Inositol hexakisphosphate and diphosphoinositol-pentakisphosphate kinase (F46F11.1) in Caenorhabditis elegans

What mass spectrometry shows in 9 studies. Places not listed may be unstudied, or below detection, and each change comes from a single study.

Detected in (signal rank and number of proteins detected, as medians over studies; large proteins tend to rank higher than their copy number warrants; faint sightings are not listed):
  young adult: no. 1900 of 5200 (2 studies, 1400 to 2500)
  whole animal: no. 3000 of 5000 (3 studies, 2600 to 3400)
  whole body: no. 3200 of 5300 (3 studies, 3200 to 4000)
  L4 larva: no. 4000 of 6000 (1 study)

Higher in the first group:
  insoluble fraction of lysate from non-synchronized hsp-17 deletion Caenorhabditis elegans heated at 37 °C | added Sip1 vs no added chaperone | 1.7× (n=4)

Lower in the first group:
  soluble fraction of lysate from non-synchronized hsp-17 deletion Caenorhabditis elegans heated at 37 °C | added Hsp17 vs no added chaperone | 1.9× (n=4)